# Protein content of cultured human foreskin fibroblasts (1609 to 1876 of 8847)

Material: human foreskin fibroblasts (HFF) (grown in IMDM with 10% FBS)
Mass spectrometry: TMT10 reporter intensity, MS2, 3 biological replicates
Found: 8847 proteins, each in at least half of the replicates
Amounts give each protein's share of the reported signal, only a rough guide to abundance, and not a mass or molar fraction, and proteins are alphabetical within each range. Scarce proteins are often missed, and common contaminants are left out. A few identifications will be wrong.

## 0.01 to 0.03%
ACAP2 [Q15057]; ACAT2 [Q9BWD1]; ADAM10 [O14672]; ADD1 [P35611]; ADRM1 [Q16186]; AIFM1 [O95831]; ALDH6A1 [Q02252]; AP2A2 [O94973]; AP3M1 [Q9Y2T2].
APPL1 [Q9UKG1]; AQR [O60306]; ARF4 [P18085]; ARHGEF18 [Q6ZSZ5]; ARL8B [Q9NVJ2]; ASMTL [O95671]; ATP5PB [P24539]; ATP5PD [O75947]; ATP6V1H [Q9UI12].
BAIAP2 [Q9UQB8]; BRD4 [O60885]; BUB3 [O43684]; CASK [O14936]; CBR3 [O75828]; CCDC22 [O60826]; CD9 [P21926]; CDC23 [Q9UJX2]; CEBPZ [Q03701].
CELF1 [Q92879]; CHMP1A [Q9HD42]; CHMP4B [Q9H444]; CIP2A [Q8TCG1]; CKB [P12277]; CLTB [P09497]; CNOT3 [O75175]; COG2 [Q14746]; COPS5 [Q92905].
CPPED1 [Q9BRF8]; CPSF2 [Q9P2I0]; CPSF3 [Q9UKF6]; CPT2 [P23786]; CROCC [Q5TZA2]; CRYZ [Q08257]; CSNK2A1/CSNK2A3 [P68400]; CSTB [P04080]; CTSA [P10619].
CYB5R1 [Q9UHQ9]; DAG1 [Q14118]; DCTD [P32321]; DDX10 [Q13206]; DDX50 [Q9BQ39]; DHRS4 [Q9BTZ2]; DHX16 [O60231]; DLGAP5 [Q15398]; DNAAF5 [Q86Y56].
DNAJB1 [P25685]; DNAJB12 [Q9NXW2]; DNAJB4 [Q9UDY4]; DNAJC8 [O75937]; DNAJC9 [Q8WXX5]; DPM1 [O60762]; DRG1 [Q9Y295]; DRG2 [P55039]; ECI2 [O75521].
EFHD2 [Q96C19]; EIF2B4 [A0A087WTA5]; ELP1 [O95163]; EMILIN1 [Q9Y6C2]; EML1 [O00423]; ENO2 [P09104]; EPHA2 [P29317]; EPS8 [Q12929]; EPS8L2 [Q9H6S3].
ERCC6L [Q2NKX8]; ERGIC3 [Q9Y282]; EXOC1 [Q9NV70]; EXOC3 [O60645]; FAF1 [Q9UNN5]; FAF2 [Q96CS3]; FAHD2A [Q96GK7]; FAM98A [Q8NCA5]; FAP [Q12884].
FAS [P25445]; FEN1 [P39748]; FGF2 [P09038]; FHOD1 [Q9Y613]; FOCAD [Q5VW36]; FSTL1 [Q12841]; FTO [Q9C0B1]; GFPT2 [O94808]; GMFB [P60983].
GNG12 [Q9UBI6]; GORASP2 [Q9H8Y8]; GPKOW [Q92917]; GREM1 [O60565]; GRSF1 [Q12849]; GSTK1 [Q9Y2Q3]; GSTT2B/GSTT2 [P0CG30]; GTF2F2 [P13984]; GYS1 [P13807].
H1-10 [Q92522]; HEBP1 [Q9NRV9]; HEXA [P06865]; HMGCL [P35914]; HMGN3 [Q15651]; HNRNPH3 [P31942]; HSD17B12 [Q53GQ0]; IFIT1 [P09914]; IGFBP5 [P24593].
IK [Q13123]; INPPL1 [O15357]; INTS1 [Q8N201]; IVD [P26440]; JMJD1C [Q15652]; KDM1A [O60341]; KIF15 [Q9NS87]; KIF2C [Q99661]; KLC2 [Q9H0B6].
KPNA2 [P52292]; LIN28A [Q9H9Z2]; LIPA [P38571]; LRRC40 [Q9H9A6]; LSS [P48449]; LTBP1 [Q14766]; MCMBP [Q9BTE3]; MEAK7 [Q6P9B6]; MESD [Q14696].
MFN2 [O95140]; MGAT1 [P26572]; MOB4 [Q9Y3A3]; MRI1 [Q9BV20]; MRPL37 [Q9BZE1]; MTPN [P58546]; MYL6B [P14649]; MYO10 [Q9HD67]; NBAS [A2RRP1].
NCLN [Q969V3]; NCOR2 [Q9Y618]; NDUFA2 [O43678]; NDUFS2 [O75306]; NEDD1 [Q8NHV4]; NEK7 [Q8TDX7]; NOP14 [P78316]; NOTCH2 [Q04721]; NSDHL [Q15738].
NUP160 [Q12769]; NUP188 [Q5SRE5]; OBSL1 [O75147]; P3H3 [Q8IVL6]; PACSIN3 [Q9UKS6]; PAIP1 [Q9H074]; PBK [Q96KB5]; PCNP [Q8WW12]; PCOLCE [Q15113].
PDCD5 [O14737]; PDHX [O00330]; PEA15 [Q15121]; PEAK1 [Q9H792]; PES1 [O00541]; PFDN1 [O60925]; PHLDB2 [Q86SQ0]; PI4KA [P42356]; PIP4K2B [P78356].
PLXNA1 [Q9UIW2]; POLD1 [P28340]; POLR1E [Q9GZS1]; PPA2 [Q9H2U2]; PPP1R10 [Q96QC0]; PPP6C [O00743]; PRDX5 [P30044]; PREPL [Q4J6C6]; PRKAG1 [P54619].
PRPF31 [Q8WWY3]; PSMB3 [P49720]; PSMB4 [P28070]; PSMB5 [P28074]; PSMD10 [O75832]; PSMD4 [P55036]; PSME2 [Q9UL46]; PWP2 [Q15269]; QDPR [P09417].
QSOX1 [O00391]; RAB1B [Q9H0U4]; RABGGTA [Q92696]; RAC1 [P63000]; RAD23B [P54727]; RAE1 [P78406]; RALA [P11233]; RASA2 [Q15283]; RBBP5 [Q15291].
RBBP7 [Q16576]; RBM15 [Q96T37]; RBM19 [Q9Y4C8]; RBM26 [Q5T8P6]; RBM39 [Q14498]; RELCH [Q9P260]; REXO2 [Q9Y3B8]; RFC1 [P35251]; RNF214 [Q8ND24].
RPL29 [P47914]; RPL35 [P42766]; RPL36AL [Q969Q0]; RPS28 [P62857]; RRAS2 [P62070]; RRM2 [P31350]; RRP1 [P56182]; SDAD1 [Q9NVU7]; SDCBP [O00560].
SEC24B [O95487]; SF1 [Q15637]; SF3A3 [Q12874]; SGPL1 [O95470]; SH2D4A [Q9H788]; SH3GLB1 [Q9Y371]; SHTN1 [A0MZ66]; SKIC2 [Q15477]; SLFN5 [Q08AF3].
SMARCA1 [P28370]; SNAP23 [O00161]; SORD [Q00796]; SPDL1 [Q96EA4]; SPTLC1 [O15269]; SRC [P12931]; SRI [P30626]; SRP14 [P37108]; SRSF3 [P84103].
STOML2 [Q9UJZ1]; STRN3 [Q13033]; STXBP2 [Q15833]; SVIL [O95425]; TAX1BP1 [Q86VP1]; TBC1D15 [Q8TC07]; TBC1D2 [Q9BYX2]; TFPI2 [P48307]; THOC5 [Q13769].
THUMPD1 [Q9NXG2]; THUMPD3 [Q9BV44]; TIPRL [O75663]; TNPO3 [Q9Y5L0]; TRA2B [P62995]; TRIP10 [Q15642]; TRRAP [Q9Y4A5]; TSFM [P43897]; TSG101 [Q99816].
TSPO [P30536]; TTC1 [Q99614]; TUBB3 [Q13509]; TXNDC17 [Q9BRA2]; UBAP2 [Q5T6F2]; UBE2N/UBE2NL [P61088]; UBE4B [O95155]; UBR1 [Q8IWV7]; UPF2 [Q9HAU5].
UTP15 [Q8TED0]; VAPB [O95292]; VPS29 [Q9UBQ0]; VPS33A [Q96AX1]; VPS45 [Q9NRW7]; VPS4A [Q9UN37]; VRK1 [Q99986]; WAPL [Q7Z5K2]; WDR11 [Q9BZH6].
WDR70 [Q9NW82]; WDR75 [Q8IWA0]; WIZ [M0QXA7]; YTHDF3 [Q7Z739]; ZC3H11A [O75152]; ZMYND8 [A0A087WVZ6]; ZZEF1 [O43149].